Failed axon connections (APZ42_030947) in Daphnia magna

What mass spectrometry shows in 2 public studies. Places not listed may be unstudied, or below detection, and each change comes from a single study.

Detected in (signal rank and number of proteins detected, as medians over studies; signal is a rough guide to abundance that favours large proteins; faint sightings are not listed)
* whole body; no. 630 of 4400 (1 study)
* whole organism; no. 640 of 2300 (1 study)
* gut; no. 2200 of 5000 (1 study)